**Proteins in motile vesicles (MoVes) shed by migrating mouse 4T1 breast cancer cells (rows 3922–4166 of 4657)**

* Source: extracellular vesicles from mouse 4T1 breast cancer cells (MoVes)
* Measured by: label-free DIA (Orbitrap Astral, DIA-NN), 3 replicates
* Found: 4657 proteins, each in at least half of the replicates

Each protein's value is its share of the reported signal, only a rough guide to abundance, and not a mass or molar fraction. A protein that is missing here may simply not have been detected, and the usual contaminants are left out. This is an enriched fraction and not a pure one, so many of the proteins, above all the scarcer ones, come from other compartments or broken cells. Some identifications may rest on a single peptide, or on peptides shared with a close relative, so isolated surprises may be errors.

gene_name	protein_name	share (ppm)	detected_in
Gpnmb	Transmembrane glycoprotein NMB	5.7	2/3
Btc	Probetacellulin	5.7	3/3
Mak16	Protein MAK16 homolog	5.7	2/3
Arl5a	ADP-ribosylation factor-like protein 5A	5.7	3/3
Hook3	Protein Hook homolog 3	5.7	3/3
Trappc12	Trafficking protein particle complex subunit 12	5.7	3/3
Csnk1e	Casein kinase I isoform epsilon	5.7	3/3
Irgm1	Immunity-related GTPase family M protein 1	5.7	3/3
Polr2g	DNA-directed RNA polymerase II subunit RPB7	5.7	3/3
Psmb9	Proteasome subunit beta type-9	5.7	2/3
Wdr11	WD repeat-containing protein 11	5.7	3/3
Blvrb	Flavin reductase (NADPH)	5.7	3/3
Ddx21	Nucleolar RNA helicase 2	5.7	2/3
Ncdn	Neurochondrin	5.7	3/3
Uckl1	Uridine-cytidine kinase-like 1	5.7	3/3
Wwp1	NEDD4-like E3 ubiquitin-protein ligase WWP1	5.7	3/3
Itpripl2	Inositol 1,4,5-trisphosphate receptor-interacting protein-like 2	5.7	3/3
Slc25a45	Solute carrier family 25 member 45	5.7	3/3
Tmem9	Proton-transporting V-type ATPase complex assembly regulator TMEM9	5.7	3/3
Yif1a	Protein YIF1A	5.6	3/3
Abi2	Abl interactor 2	5.6	3/3
Vps45	Vacuolar protein sorting-associated protein 45	5.6	3/3
Kctd10	BTB/POZ domain-containing adapter for CUL3-mediated RhoA degradation protein 3	5.6	3/3
Tyk2	Non-receptor tyrosine-protein kinase TYK2	5.6	3/3
Spred2	Sprouty-related, EVH1 domain-containing protein 2	5.6	3/3
Stat5b	Signal transducer and activator of transcription 5B	5.6	3/3
Npm3	Nucleoplasmin-3	5.6	3/3
Itprip	Inositol 1,4,5-trisphosphate receptor-interacting protein	5.6	3/3
Yipf4	Protein YIPF4	5.6	3/3
Exoc7	Exocyst complex component 7	5.6	3/3
Hip1	Huntingtin-interacting protein 1	5.6	3/3
Txlna	Alpha-taxilin	5.6	3/3
Ubr1	E3 ubiquitin-protein ligase UBR1	5.6	2/3
Spag1	Sperm-associated antigen 1	5.6	3/3
Snrpa1	U2 small nuclear ribonucleoprotein A'	5.5	3/3
Sema7a	Semaphorin-7A	5.5	2/3
Specc1l	Cytospin-A	5.5	3/3
Afap1	Actin filament-associated protein 1	5.5	3/3
Trim56	E3 ubiquitin-protein ligase TRIM56	5.5	2/3
Iqsec1	IQ motif and SEC7 domain-containing protein 1	5.5	3/3
Aarsd1	Alanyl-tRNA editing protein Aarsd1	5.5	3/3
Luc7l2	Putative RNA-binding protein Luc7-like 2	5.5	3/3
Cdk6	Cyclin-dependent kinase 6	5.5	3/3
Epg5	Ectopic P granules protein 5 homolog	5.5	3/3
Rbmxl1	RNA binding motif protein, X-linked-like-1	5.5	3/3
Dock4	Dedicator of cytokinesis protein 4	5.5	3/3
Alg12	Dol-P-Man:Man(7)GlcNAc(2)-PP-Dol alpha-1,6-mannosyltransferase	5.5	3/3
Qpctl	Glutaminyl-peptide cyclotransferase-like protein	5.5	3/3
Dctd	Deoxycytidylate deaminase	5.5	2/3
Ppp2r5a	Serine/threonine-protein phosphatase 2A 56 kDa regulatory subunit alpha isoform	5.5	3/3
Ehd3	EH domain-containing protein 3	5.4	2/3
Sh3bp1	SH3 domain-binding protein 1	5.4	2/3
Smc2	Structural maintenance of chromosomes protein 2	5.4	3/3
Dnajb2	DnaJ homolog subfamily B member 2	5.4	3/3
Tbl1x	F-box-like/WD repeat-containing protein TBL1X	5.4	3/3
Elmo2	Engulfment and cell motility protein 2	5.4	2/3
Lars1	Leucine--tRNA ligase, cytoplasmic	5.4	3/3
H2-T23	H-2 class I histocompatibility antigen, D-37 alpha chain	5.4	3/3
Stx16	Syntaxin-16	5.4	3/3
Dhfr	Dihydrofolate reductase	5.4	3/3
Czib	CXXC motif containing zinc binding protein	5.4	3/3
Tmem208	Transmembrane protein 208	5.4	2/3
Elmod2	ELMO domain-containing protein 2	5.4	3/3
Ssb	Lupus La protein homolog	5.4	3/3
Adi1	Acireductone dioxygenase	5.4	3/3
Trmt5	tRNA (guanine(37)-N(1))-methyltransferase	5.4	2/3
Fubp1	Far upstream element-binding protein 1	5.4	3/3
Kdm5c	Lysine-specific demethylase 5C	5.4	2/3
Micu2	Calcium uptake protein 2, mitochondrial	5.3	3/3
Gne	Bifunctional UDP-N-acetylglucosamine 2-epimerase/N-acetylmannosamine kinase	5.3	3/3
Cwf19l1	CWF19-like protein 1	5.3	3/3
Mfsd14b	Hippocampus abundant transcript-like protein 1	5.3	3/3
Ttc7a	Tetratricopeptide repeat protein 7A	5.3	2/3
Lpp	Lipoma-preferred partner homolog	5.3	2/3
Lrrc47	Leucine-rich repeat-containing protein 47	5.3	3/3
Jpt1	Jupiter microtubule associated homolog 1	5.3	3/3
Gna12	Guanine nucleotide-binding protein subunit alpha-12	5.3	2/3
Tkfc	Triokinase/FMN cyclase	5.3	3/3
Flcn	Folliculin	5.3	2/3
Eny2	Transcription and mRNA export factor ENY2	5.3	3/3
Cdk2	Cyclin-dependent kinase 2	5.3	3/3
Col6a1	Collagen alpha-1(VI) chain	5.3	3/3
Ntn1	Netrin-1	5.3	3/3
Sos1	Son of sevenless homolog 1	5.3	3/3
Phlpp2	PH domain leucine-rich repeat-containing protein phosphatase 2	5.3	3/3
Agap3	Arf-GAP with GTPase, ANK repeat and PH domain-containing protein 3	5.3	3/3
Gfap	Glial fibrillary acidic protein	5.3	3/3
Arl2bp	ADP-ribosylation factor-like protein 2-binding protein	5.3	3/3
Fam241b	Protein FAM241B	5.3	2/3
Trip12	E3 ubiquitin-protein ligase TRIP12	5.2	3/3
Gsk3a	Glycogen synthase kinase-3 alpha	5.2	3/3
Naa35	N-alpha-acetyltransferase 35, NatC auxiliary subunit	5.2	3/3
Slc35b4	Nucleotide sugar transporter SLC35B4	5.2	3/3
Btf3l4	Transcription factor BTF3 homolog 4	5.2	3/3
Dbn1	Drebrin	5.2	3/3
Dusp14	Dual specificity protein phosphatase 14	5.2	3/3
Ampd3	AMP deaminase 3	5.2	3/3
Tbc1d17	TBC1 domain family member 17	5.2	3/3
Mtrf1	Peptide chain release factor 1, mitochondrial	5.2	3/3
Abhd6	Monoacylglycerol lipase ABHD6	5.1	3/3
Lgr6	Leucine-rich repeat-containing G-protein coupled receptor 6	5.1	2/3
Reep3	Receptor expression-enhancing protein 3	5.1	2/3
Poldip3	Polymerase delta-interacting protein 3	5.1	2/3
Trappc4	Trafficking protein particle complex subunit 4	5.1	3/3
Ralgapa1	Ral GTPase-activating protein subunit alpha-1	5.1	3/3
Gmppb	Mannose-1-phosphate guanylyltransferase catalytic subunit beta	5.1	2/3
Mmp10	Stromelysin-2	5.1	2/3
Il23a	Interleukin-23 subunit alpha	5.1	3/3
Inf2	Inverted formin-2	5.1	3/3
Ttc39b	Tetratricopeptide repeat protein 39B	5.1	2/3
Lmtk2	Serine/threonine-protein kinase LMTK2	5.1	3/3
Ankrd46	Ankyrin repeat domain-containing protein 46	5.1	2/3
Wdfy1	WD repeat and FYVE domain-containing protein 1	5	3/3
Cbx3	Chromobox protein homolog 3	5	3/3
Pip4k2a	Phosphatidylinositol 5-phosphate 4-kinase type-2 alpha	5	3/3
Cdc23	Cell division cycle protein 23 homolog	5	3/3
Vti1a	Vesicle transport through interaction with t-SNAREs homolog 1A	5	3/3
Api5	Apoptosis inhibitor 5	5	3/3
Rnf139	E3 ubiquitin-protein ligase RNF139	5	3/3
Triobp	TRIO and F-actin-binding protein	5	3/3
Alg14	UDP-N-acetylglucosamine transferase subunit ALG14	5	3/3
Gpat3	Glycerol-3-phosphate acyltransferase 3	5	2/3
Gan	Gigaxonin	5	3/3
Nt5c3b	7-methylguanosine phosphate-specific 5'-nucleotidase	4.9	3/3
Mrm1	rRNA methyltransferase 1, mitochondrial	4.9	3/3
Fbln1	Fibulin-1	4.9	3/3
Ap3b1	AP-3 complex subunit beta-1	4.9	3/3
Eml4	Echinoderm microtubule-associated protein-like 4	4.9	3/3
Map3k4	Mitogen-activated protein kinase kinase kinase 4	4.9	2/3
Stat3	Signal transducer and activator of transcription 3	4.9	3/3
Gjc1	Gap junction gamma-1 protein	4.9	3/3
Tnks1bp1	182 kDa tankyrase-1-binding protein	4.9	2/3
Slc19a2	Thiamine transporter 1	4.9	3/3
Fndc3a	Fibronectin type-III domain-containing protein 3A	4.9	3/3
Aifm2	Ferroptosis suppressor protein 1	4.9	3/3
Clip2	CAP-Gly domain-containing linker protein 2	4.9	3/3
P3h3	Prolyl 3-hydroxylase 3	4.9	3/3
Aup1	Lipid droplet-regulating VLDL assembly factor AUP1	4.9	3/3
Rfc3	Replication factor C subunit 3	4.9	2/3
Hmgn2	Non-histone chromosomal protein HMG-17	4.9	3/3
Sec24a	Protein transport protein Sec24A	4.8	3/3
Znf207	BUB3-interacting and GLEBS motif-containing protein ZNF207	4.8	3/3
Tigit	T-cell immunoreceptor with Ig and ITIM domains	4.8	2/3
Pmm2	Phosphomannomutase 2	4.8	3/3
Ahsa2	Activator of 90 kDa heat shock protein ATPase homolog 2	4.8	3/3
Ptpn14	Tyrosine-protein phosphatase non-receptor type 14	4.8	3/3
Rab3d	Ras-related protein Rab-3D	4.8	3/3
Pea15	Astrocytic phosphoprotein PEA-15	4.8	3/3
Cyb5r4	Cytochrome b5 reductase 4	4.8	3/3
Cul4a	Cullin-4A	4.8	3/3
Mtx1	Metaxin-1	4.8	3/3
Fbxl20	F-box/LRR-repeat protein 20	4.8	3/3
Upf2	Regulator of nonsense transcripts 2	4.8	3/3
Ccnb2	G2/mitotic-specific cyclin-B2	4.8	3/3
Edil3	EGF-like repeat and discoidin I-like domain-containing protein 3	4.8	2/3
Otud7b	OTU domain-containing protein 7B	4.7	3/3
Ccdc88c	Protein Daple	4.7	3/3
Cpsf6	Cleavage and polyadenylation specificity factor subunit 6	4.7	2/3
Plxna4	Plexin-A4	4.7	2/3
Acyp2	Acylphosphatase-2	4.7	3/3
Sipa1l3	Signal-induced proliferation-associated 1-like protein 3	4.7	2/3
Tecpr1	Tectonin beta-propeller repeat-containing protein 1	4.7	2/3
Ankib1	Ankyrin repeat and IBR domain-containing protein 1	4.7	3/3
Alas1	5-aminolevulinate synthase, non-specific, mitochondrial	4.7	2/3
Pgp	Glycerol-3-phosphate phosphatase	4.7	3/3
Rfk	Riboflavin kinase	4.7	2/3
Rpe	Ribulose-phosphate 3-epimerase	4.7	2/3
Gbp2	Guanylate-binding protein 2	4.7	2/3
Il6ra	Interleukin-6 receptor subunit alpha	4.7	2/3
Prmt7	Protein arginine N-methyltransferase 7	4.6	2/3
Lmbrd1	Lysosomal cobalamin transport escort protein LMBD1	4.6	3/3
Arhgap27	Rho GTPase-activating protein 27	4.6	2/3
Il17ra	Interleukin-17 receptor A	4.6	2/3
Rwdd4	RWD domain-containing protein 4	4.6	3/3
Rbpj	Recombining binding protein suppressor of hairless	4.6	3/3
Ubqln4	Ubiquilin-4	4.6	3/3
Strn	Striatin	4.6	2/3
Arl15	ADP-ribosylation factor-like protein 15	4.6	3/3
Rabgef1	Rab5 GDP/GTP exchange factor	4.6	2/3
Osbp	Oxysterol-binding protein 1	4.6	3/3
Tanc1	Protein TANC1	4.6	3/3
Pycr3	Pyrroline-5-carboxylate reductase 3	4.6	3/3
Exoc2	Exocyst complex component 2	4.6	3/3
Ankrd13a	Ankyrin repeat domain-containing protein 13A	4.6	3/3
Mboat7	Membrane-bound acylglycerophosphatidylinositol O-acyltransferase MBOAT7	4.6	3/3
Insrr	Insulin receptor-related protein	4.5	2/3
Hgh1	Protein HGH1 homolog	4.5	3/3
Atg4b	Cysteine protease ATG4B	4.5	3/3
Nudcd2	NudC domain-containing protein 2	4.5	2/3
Septin6	Septin-6	4.5	3/3
Wdr43	WD repeat-containing protein 43	4.5	3/3
Ppcs	Phosphopantothenate--cysteine ligase	4.5	2/3
Traf4	TNF receptor-associated factor 4	4.5	2/3
Hebp2	Heme-binding protein 2	4.5	3/3
Pik3c2a	Phosphatidylinositol 4-phosphate 3-kinase C2 domain-containing subunit alpha	4.5	3/3
Pggt1b	Geranylgeranyl transferase type-1 subunit beta	4.5	3/3
Ass1	Argininosuccinate synthase	4.5	3/3
Tubb2a	Tubulin beta-2A chain	4.5	3/3
Myo10	Unconventional myosin-X	4.5	3/3
Slc25a17	Peroxisomal membrane protein PMP34	4.5	3/3
Ubash3b	Ubiquitin-associated and SH3 domain-containing protein B	4.5	2/3
Xpo5	Exportin-5	4.5	2/3
Rab4b	Ras-related protein Rab-4B	4.5	2/3
Sbf1	Myotubularin-related protein 5	4.4	2/3
Hfe	Hereditary hemochromatosis protein homolog	4.4	3/3
Sh3glb1	Endophilin-B1	4.4	3/3
Aldh16a1	Aldehyde dehydrogenase family 16 member A1	4.4	3/3
Ppm1a	Protein phosphatase 1A	4.4	3/3
Apbb2	Amyloid beta precursor protein binding family B member 2	4.4	3/3
Golga3	Golgin subfamily A member 3	4.4	2/3
Asrgl1	Isoaspartyl peptidase/L-asparaginase	4.4	2/3
Gabarap	Gamma-aminobutyric acid receptor-associated protein	4.4	3/3
Tuft1	Tuftelin	4.4	3/3
Pfkm	ATP-dependent 6-phosphofructokinase, muscle type	4.4	3/3
G6pc3	Glucose-6-phosphatase 3	4.4	2/3
Cx3cl1	Fractalkine	4.4	3/3
Dync1i1	Cytoplasmic dynein 1 intermediate chain 1	4.4	3/3
Tmem150a	Transmembrane protein 150A	4.4	3/3
Ccdc93	Coiled-coil domain-containing protein 93	4.3	3/3
Ldhd	Probable D-lactate dehydrogenase, mitochondrial	4.3	3/3
Etnk1	Ethanolamine kinase 1	4.3	2/3
F2rl1	Proteinase-activated receptor 2	4.3	2/3
Parvb	Beta-parvin	4.3	3/3
Grcc10	Protein C10	4.3	3/3
Tubgcp3	Gamma-tubulin complex component 3	4.3	3/3
Kif2a	Kinesin-like protein KIF2A	4.3	3/3
Atp2c1	Calcium-transporting ATPase type 2C member 1	4.3	3/3
Washc1	WASH complex subunit 1	4.3	3/3
Uck2	Uridine-cytidine kinase 2	4.3	3/3
Cand2	Cullin-associated NEDD8-dissociated protein 2	4.3	3/3
Tpst1	Protein-tyrosine sulfotransferase 1	4.3	2/3
Ifih1	Interferon-induced helicase C domain-containing protein 1	4.3	3/3
Washc2	WASH complex subunit 2	4.3	3/3
Mcur1	Mitochondrial calcium uniporter regulator 1	4.3	3/3
Anapc4	Anaphase-promoting complex subunit 4	4.3	2/3
Cherp	Calcium homeostasis endoplasmic reticulum protein	4.3	2/3
Aurkb	Aurora kinase B	4.3	3/3
Usp4	Ubiquitin carboxyl-terminal hydrolase 4	4.3	3/3
Nt5c3a	Cytosolic 5'-nucleotidase 3A	4.3	2/3
Mtmr9	Myotubularin-related protein 9	4.3	2/3
Atp9b	Probable phospholipid-transporting ATPase IIB	4.2	3/3
Tspan5	Tetraspanin-5	4.2	2/3
Diaph3	Protein diaphanous homolog 3	4.2	3/3
Pdxdc1	Pyridoxal-dependent decarboxylase domain-containing protein 1	4.2	3/3
Prss12	Neurotrypsin	4.2	3/3